ndua-13 NADH dehydrogenase [ubiquinone] 1 alpha subcomplex subunit 13, Caenorhabditis elegans

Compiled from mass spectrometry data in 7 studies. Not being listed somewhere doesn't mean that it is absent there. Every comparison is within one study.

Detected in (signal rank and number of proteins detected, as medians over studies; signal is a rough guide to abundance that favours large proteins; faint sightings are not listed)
intestine; no. 710 of 2200 (1 study)
L4 larva; no. 930 of 1700 (1 study)
whole organism; no. 1900 of 4300 (2 studies, 1700 to 2000)
whole animal; no. 2000 of 4700 (2 studies, 1600 to 2300)

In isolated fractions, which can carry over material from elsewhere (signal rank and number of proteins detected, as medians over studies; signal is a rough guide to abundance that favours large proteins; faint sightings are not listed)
whole animal, polysomes; no. 320 of 2900 (1 study)
whole animal, insoluble fraction; no. 620 of 3900 (1 study)